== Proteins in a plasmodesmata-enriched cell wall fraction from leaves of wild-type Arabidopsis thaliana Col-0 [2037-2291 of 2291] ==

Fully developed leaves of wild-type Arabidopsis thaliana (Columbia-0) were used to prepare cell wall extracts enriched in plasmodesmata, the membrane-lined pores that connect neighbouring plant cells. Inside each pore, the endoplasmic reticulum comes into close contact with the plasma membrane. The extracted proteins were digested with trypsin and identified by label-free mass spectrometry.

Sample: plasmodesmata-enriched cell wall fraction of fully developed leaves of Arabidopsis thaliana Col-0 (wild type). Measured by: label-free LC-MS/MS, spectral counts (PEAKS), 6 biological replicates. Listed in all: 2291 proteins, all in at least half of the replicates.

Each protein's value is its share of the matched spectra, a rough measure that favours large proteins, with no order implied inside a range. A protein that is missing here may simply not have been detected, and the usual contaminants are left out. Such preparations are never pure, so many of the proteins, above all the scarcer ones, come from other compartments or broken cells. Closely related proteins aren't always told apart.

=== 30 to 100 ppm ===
gene	protein_id	protein_name
AAC2	P40941	ADP,ATP carrier protein 2, mitochondrial
AARE	Q84LM4	Acylamino-acid-releasing enzyme
ABCB28	Q8LPQ6	ABC transporter B family member 28
ABCF1	Q9FJH6	ABC transporter F family member 1
ABCG22	Q93YS4	ABC transporter G family member 22
ABCG42	Q7PC82	ABC transporter G family member 42
ACA8	Q9LF79	Calcium-transporting ATPase 8, plasma membrane-type
ACS	B9DGD6	Acetyl-coenzyme A synthetase, chloroplastic/glyoxysomal
AHA4	Q9SU58	ATPase 4, plasma membrane-type
AHL9	O80834	AT-hook motif nuclear-localized protein 9
AIM1	Q9ZPI6	Peroxisomal fatty acid beta-oxidation multifunctional protein AIM1
ALDH10A8	Q9S795	Aminoaldehyde dehydrogenase ALDH10A8, chloroplastic
ALDH2C4	Q56YU0	Aldehyde dehydrogenase family 2 member C4
ALPHA-ADR/ALPHAC-AD	Q8LPL6	AP-2 complex subunit alpha-1
ANN2	Q9XEE2	Annexin D2
APM1	Q8VZH2	Aminopeptidase M1
APR2	P92981	5'-adenylylsulfate reductase 2, chloroplastic
ARID4	Q6NQ79	AT-rich interactive domain-containing protein 4
ASIL1	Q9SYG2	Trihelix transcription factor ASIL1
At1g09620	F4I116	Leucine--tRNA ligase, cytoplasmic
At1g10510	AT1G10510	RNI-like superfamily protein
At1g10850	AT1G10850	Leucine-rich repeat protein kinase family protein
At1g12010	O65378	1-aminocyclopropane-1-carboxylate oxidase 3
At1g13160	AT1G13160	ARM repeat superfamily protein
At1g13690	AT1G13690	(thale cress) hypothetical protein
At1g14810	AT1G14810	semialdehyde dehydrogenase family protein
AT1G15420.1	AT1G15420.1	
At1g20970	AT1G20970	FUNCTIONS IN: molecular_function unknown
At1g21440	AT1G21440	Phosphoenolpyruvate carboxylase family protein
At1g23280	AT1G23280	MAK16 protein-related
At1g23880	AT1G23880	NHL domain-containing protein
AT1G24300	AT1G24300	GYF domain-containing protein
At1g29530	AT1G29530	unknown protein
At1g30730	Q9SA88	Berberine bridge enzyme-like 11
At1g33680	AT1G33680	KH domain-containing protein
AT1G34220.1	AT1G34220.1	Regulator of Vps4 activity in the MVB pathway protein
At1g60000	AT1G60000	RNA-binding (RRM/RBD/RNP motifs) family protein
AT1G60850.1	AT1G60850.1	DNA-directed RNA polymerase family protein
At1g62020	Q94A40	Coatomer subunit alpha-1
AT1G63610	AT1G63610	unknown protein
AT1G64370.1	AT1G64370.1	unknown protein
At1g66430	Q9C524	Probable fructokinase-6, chloroplastic
At1g72170	AT1G72170	Domain of unknown function (DUF543)
At1g76720	AT1G76720	eukaryotic translation initiation factor 2 (eIF-2) family protein
At1g77060	O49290	Carboxyvinyl-carboxyphosphonate phosphorylmutase, chloroplastic
At1g80480	AT1G80480	plastid transcriptionally active 17
AT2G04170	AT2G04170	TRAF-like family protein
AT2G07360	AT2G07360	SH3 domain-containing protein
At2g16460	AT2G16460	Protein of unknown function (DUF1640)
At2g17340	Q949P3	Damage-control phosphatase At2g17340
At2g18510	AT2G18510	RNA-binding (RRM/RBD/RNP motifs) family protein
At2g18900	AT2G18900	Transducin/WD40 repeat-like superfamily protein
At2g25830	O82314	Probable transcriptional regulatory protein At2g25830
At2g25970	AT2G25970	KH domain-containing protein
At2g27680	AT2G27680	NAD(P)-linked oxidoreductase superfamily protein
At2g30560	AT2G30560	glycine-rich protein
At2g31410	AT2G31410	unknown protein
At2g37500	Q9ZUR7	Arginine biosynthesis bifunctional protein ArgJ, chloroplastic
At3g02760	F4IYF8	Histidine--tRNA ligase, cytoplasmic
At3g04600	Q9SR15	Tryptophan--tRNA ligase, cytoplasmic
At3g05760	AT3G05760	C2H2 and C2HC zinc fingers superfamily protein
AT3G07300	AT3G07300	NagB/RpiA/CoA transferase-like superfamily protein
At3g08020	AT3G08020	PHD finger family protein
AT3G09690.2	AT3G09690.2	alpha/beta-Hydrolases superfamily protein
AT3G13670.1	AT3G13670.1	Protein kinase family protein
At3g13860	Q93ZM7	Chaperonin CPN60-like 2, mitochondrial
At3g13940	AT3G13940	DNA binding
AT3G16760	AT3G16760	Tetratricopeptide repeat (TPR)-like superfamily protein
AT3G23700.1	AT3G23700.1	Nucleic acid-binding proteins superfamily
At3g24170	P48641	Glutathione reductase, cytosolic
AT3G25150	AT3G25150	Nuclear transport factor 2 (NTF2) family protein with RNA binding (RRM-RBD-RNP motifs) domain
At3g27400	Q9LTZ0	Putative pectate lyase 11
At3g28270	Q9LHD9	UPF0496 protein At3g28270
At3g46100	O82413	Histidine--tRNA ligase, chloroplastic/mitochondrial
At3g53560	AT3G53560	Tetratricopeptide repeat (TPR)-like superfamily protein
AT3G54760	AT3G54760	dentin sialophosphoprotein-related
AT3G56430.1	AT3G56430.1	unknown protein
At3g61690	AT3G61690	nucleotidyltransferases
At3g63540	P82658	Thylakoid lumenal 19 kDa protein, chloroplastic
At4g00670	AT4G00670	Remorin family protein
At4g01037	A0MFS5	Protein WHAT'S THIS FACTOR 1 homolog, chloroplastic
At4g01560	AT4G01560	Ribosomal RNA processing Brix domain protein
AT4G02720.1	AT4G02720.1	unknown protein
AT4G12290.1	AT4G12290.1	Copper amine oxidase family protein
At4g15790	AT4G15790	unknown protein
AT4G18740	AT4G18740	Rho termination factor
At4g20840	Q9SVG3	Berberine bridge enzyme-like 21
AT4G22740	AT4G22740	glycine-rich protein
At4g23670	AT4G23670	Polyketide cyclase/dehydrase and lipid transport superfamily protein
At4g31140	Q9M088	Glucan endo-1,3-beta-glucosidase 5
At4g34480	Q9M069	Glucan endo-1,3-beta-glucosidase 7
At4g36230	AT4G36230	unknown protein
At5g01750	Q9LZX1	Protein LURP-one-related 15
At5g02570	Q9LZ45	Histone H2B.9
At5g02940	Q8VZM7	Putative ion channel POLLUX-like 1
At5g11430	AT5G11430	SPOC domain / Transcription elongation factor S-II protein
At5g13030	AT5G13030	unknown protein
At5g19370	Q93WI0	Rhodanese-like/PpiC domain-containing protein 12, chloroplastic
At5g19850	AT5G19850	alpha/beta-Hydrolases superfamily protein
AT5G19950	AT5G19950	Domain of unknown function (DUF1767)
At5g26710	O82462	Glutamate--tRNA ligase, cytoplasmic
At5g27470	Q39230	Serine--tRNA ligase, cytoplasmic
At5g43745	Q940Y9	Putative ion channel POLLUX-like 2
At5g43830	AT5G43830	Aluminium induced protein with YGL and LRDR motifs
At5g53330	AT5G53330	Ubiquitin-associated/translation elongation factor EF1B protein
At5g57370	AT5G57370	unknown protein
AT5G62350.1	AT5G62350.1	Plant invertase/pectin methylesterase inhibitor superfamily protein
At5g65750	AT5G65750	2-oxoglutarate dehydrogenase, E1 component
ATX1	Q94BT9	Copper transport protein ATX1
BCAT3	Q9M401	Branched-chain-amino-acid aminotransferase 3, chloroplastic
BCB	Q07488	Blue copper protein
BCHB	F4I9T0	BEACH domain-containing protein B
BFRUCT4	Q39041	Acid beta-fructofuranosidase 4, vacuolar
BGAL12	Q9SCV0	Beta-galactosidase 12
BGLU22	Q9C8Y9	Beta-glucosidase 22
BRO1	F4HXZ1	Vacuolar-sorting protein BRO1
CALS9	Q9SFU6	Callose synthase 9
CCT2	Q940P8	T-complex protein 1 subunit beta
CDC73	Q9LJ87	Protein CDC73 homolog
CHR5	F4IV99	Protein CHROMATIN REMODELING 5
CKL9	Q9ZWB3	Casein kinase 1-like protein 9
CPN60B3	C0Z361	Chaperonin 60 subunit beta 3, chloroplastic
CYCL1-1	Q8RWV3	Cyclin-L1-1
DAPF	Q9LFG2	Diaminopimelate epimerase, chloroplastic
DEGP2	O82261	Protease Do-like 2, chloroplastic
DHAR1	Q9FWR4	Glutathione S-transferase DHAR1, mitochondrial
DHQS	Q8VYV7	3-dehydroquinate synthase, chloroplastic
DHS1	P29976	Phospho-2-dehydro-3-deoxyheptonate aldolase 1, chloroplastic
DRP3B	Q8LFT2	Dynamin-related protein 3B
DSP4	Q9FEB5	Phosphoglucan phosphatase DSP4, chloroplastic
ECA1	P92939	Calcium-transporting ATPase 1, endoplasmic reticulum-type
ECR	Q9M2U2	Very-long-chain enoyl-CoA reductase
EIF4B1	Q9LIN5	Eukaryotic translation initiation factor 4B1
EIF4E1	O23252	Eukaryotic translation initiation factor 4E-1
EMB2761	F4IFC5	Threonine--tRNA ligase, chloroplastic/mitochondrial 2
EP3	Q9M2U5	Endochitinase EP3
ERD14	P42763	Dehydrin ERD14
ERF1-2	Q9LPV8	Eukaryotic peptide chain release factor subunit 1-2
EXPA16	Q9M2S9	Expansin-A16
FBA4	F4KGQ0	Fructose-bisphosphate aldolase 4, cytosolic
FKBP16-4	Q9SR70	Peptidyl-prolyl cis-trans isomerase FKBP16-4, chloroplastic
FLAP1	Q8RWI0	FLUCTUATING-LIGHT-ACCLIMATION protein 1, chloroplastic
FLXL1	Q93V84	Protein FLX-like 1
FSD3	Q9FMX0	Superoxide dismutase [Fe] 3, chloroplastic
FTIP1	Q9FL59	FT-interacting protein 1
FTSH8	Q8W585	ATP-dependent zinc metalloprotease FTSH 8, chloroplastic
FTSHI5	F4J3N2	Probable inactive ATP-dependent zinc metalloprotease FTSHI 5, chloroplastic
GAD4	Q9ZPS3	Glutamate decarboxylase 4
GAPCP1	Q9SAJ6	Glyceraldehyde-3-phosphate dehydrogenase GAPCP1, chloroplastic
GB210	F4KHD8	Nuclear pore complex protein GP210
GGT2	Q680I5	Glutathione hydrolase 2
GLPK	Q9M8L4	Glycerol kinase
GPT1	Q9M5A9	Glucose-6-phosphate/phosphate translocator 1, chloroplastic
GPX2	O04922	Probable glutathione peroxidase 2
GSH2	P46416	Glutathione synthetase, chloroplastic
GSTU27	Q9LZG7	Glutathione S-transferase U27
GTE5	Q8H1D7	Transcription factor GTE5, chloroplastic
HEMC	Q43316	Porphobilinogen deaminase, chloroplastic
HEME1	Q93ZB6	Uroporphyrinogen decarboxylase 1, chloroplastic
HIPP05	Q9SJL2	Heavy metal-associated isoprenylated plant protein 5
HISN8	Q9C5U8	Histidinol dehydrogenase, chloroplastic
HXK1	Q42525	Hexokinase-1
IDD5	Q9ZUL3	Protein indeterminate-domain 5, chloroplastic
IDH5	Q945K7	Isocitrate dehydrogenase [NAD] catalytic subunit 5, mitochondrial
IMPA4	O80480	Importin subunit alpha-4
IQD32	Q9FXI5	Protein IQ-DOMAIN 32
ISE2	B9DFG3	DExH-box ATP-dependent RNA helicase DExH15 chloroplastic
KIN14A	Q9LX99	Kinesin-like protein KIN-14A
LA1	Q93ZV7	La protein 1
LACS7	Q8LKS5	Long chain acyl-CoA synthetase 7, peroxisomal
LPA2	F4KDA6	Protein LPA2
MAP1B	Q9FV52	Methionine aminopeptidase 1B, chloroplastic
MAP2B	Q56Y85	Methionine aminopeptidase 2B
MBF1B	Q9LXT3	Multiprotein-bridging factor 1b
MIK2	Q8VZG8	MDIS1-interacting receptor like kinase 2
MPP10	Q9FJY5	M phase phosphoprotein 10
MSR1	Q9LU40	Protein MANNAN SYNTHESIS-RELATED 1
NAD-ME2	Q8L7K9	NAD-dependent malic enzyme 2, mitochondrial
NFD3	Q8VZT8	Small ribosomal subunit protein uS11m
NIT2	P32962	Nitrilase 2
NLP3	Q8RUF8	Omega-amidase, chloroplastic
NOC2	Q9ZPV5	Nucleolar complex-associated protein 2
NOP2B	Q8VYM6	26S rRNA (cytosine-C(5))-methyltransferase NOP2B
NRP1	Q9ZQ80	Nodulin-related protein 1
NRP2	Q8LC68	NAP1-related protein 2
NRPB7	P38421	DNA-directed RNA polymerase II subunit 7
NTF2B	Q9C7F5	Nuclear transport factor 2B
NTR2	Q39242	Thioredoxin reductase 2
OEP21B	Q9FPG2	Outer envelope pore protein 21B, chloroplastic
P23-1	Q8L7U4	Co-chaperone protein p23-1
P4H4	Q8LAN3	Probable prolyl 4-hydroxylase 4
PAE3	O80731	Pectin acetylesterase 3
PATL3	Q56Z59	Patellin-3
PCC1/CYSTM8	Q94C26	Cysteine-rich and transmembrane domain-containing protein PCC1
PDIL1-2	Q9SRG3	Protein disulfide isomerase-like 1-2
PDS	Q07356	15-cis-phytoene desaturase, chloroplastic/chromoplastic
PER32	Q9LHB9	Peroxidase 32
PER59	Q39034	Peroxidase 59
PER71	Q43387	Peroxidase 71
PFK1	Q9M0F9	ATP-dependent 6-phosphofructokinase 1
PFK5	Q8VYN6	ATP-dependent 6-phosphofructokinase 5, chloroplastic
PGD1	Q9SH69	6-phosphogluconate dehydrogenase, decarboxylating 1, chloroplastic
PGRL1B	Q8GYC7	PGR5-like protein 1B, chloroplastic
PHB3	O04331	Prohibitin-3, mitochondrial
PIFI	Q9LVZ5	Protein POST-ILLUMINATION CHLOROPHYLL FLUORESCENCE INCREASE, chloroplastic
PLDBETA1	P93733	Phospholipase D beta 1
PMDH1	O82399	Malate dehydrogenase 1, peroxisomal
PME34	Q9M3B0	Probable pectinesterase/pectinesterase inhibitor 34
PMM	O80840	Phosphomannomutase
PPC1	Q9MAH0	Phosphoenolpyruvate carboxylase 1
PPH1	P49599	Protein phosphatase 2C 57
PRS4	Q680A5	Ribose-phosphate pyrophosphokinase 4
PWP2	Q8VYZ5	Periodic tryptophan protein 2
PYR4	O04904	Dihydroorotase, mitochondrial
RABA2A	O04486	Ras-related protein RABA2a
RBG5	Q9C909	Glycine-rich RNA-binding protein 5, mitochondrial
RBP45B	Q9SAB3	Polyadenylate-binding protein RBP45B
RH12	Q9M2E0	DEAD-box ATP-dependent RNA helicase 12
RNE	F4IV66	Ribonuclease E/G-like protein, chloroplastic
RPL10AC	P59231	Large ribosomal subunit protein uL1x
RPL14A	Q9SIM4	Large ribosomal subunit protein eL14z
RPL30C	Q9LSA3	Large ribosomal subunit protein eL30x
RPP3A	Q9SVZ6	Large ribosomal subunit protein P3z
RPS16B	Q9M8X9	Small ribosomal subunit protein uS9y
RRF	Q9M1X0	Ribosome-recycling factor, chloroplastic
RS31A/RS31	Q9ZPX8	Serine/arginine-rich splicing factor RS31A
RS41	P92966	Serine/arginine-rich splicing factor RS41
SAM2	P17562	S-adenosylmethionine synthase 2
SBT1.5	Q9LUM3	Subtilisin-like protease SBT1.5
SBT2.6	Q9SZV5	Subtilisin-like protease SBT2.6
SBT3.14	Q9SVT4	Subtilisin-like protease SBT3.14
SBT3.6	Q8L7I2	Subtilisin-like protease SBT3.6
SCPL8	Q8RUW5	Serine carboxypeptidase-like 8
SDH1-1	O82663	Succinate dehydrogenase [ubiquinone] flavoprotein subunit 1, mitochondrial
SDH5	Q9SX77	Succinate dehydrogenase subunit 5, mitochondrial
SR1IP1	Q66GP0	BTB/POZ domain-containing protein SR1IP1
SRP19	Q943Z6	Signal recognition particle 19 kDa protein
STL2P	Q39221	SEC12-like protein 2
STR4A	Q56XR7	Rhodanese-like domain-containing protein 4A, chloroplastic
SVR1	Q8L960	Putative ribosomal large subunit pseudouridine synthase SVR1, chloroplastic
SYNC2	Q9SW95	Asparagine--tRNA ligase, cytoplasmic 2
TBL45	O80872	Protein trichome birefringence-like 45
TCTP1	P31265	Translationally-controlled tumor protein 1
TIC	Q94KE2	Protein TIME FOR COFFEE
TIC100	Q8LPR8	Protein TIC 100
TIF3E1	Q9C5Z3	Eukaryotic translation initiation factor 3 subunit E
TKL-2	F4IW47	Transketolase-2, chloroplastic
TMN2/TMN3	Q940S0	Transmembrane 9 superfamily member 2
UBP13	Q84WU2	Ubiquitin C-terminal hydrolase 13
UMK3	O04905	UMP-CMP kinase 3
WDL4	Q9SJ62	Protein WVD2-like 4
XTH16	Q8LG58	Probable xyloglucan endotransglucosylase/hydrolase protein 16
XTH25	Q38907	Probable xyloglucan endotransglucosylase/hydrolase protein 25
Y14	F4I9J7	RNA-binding protein Y14
YchF1	Q9SA73	Obg-like ATPase 1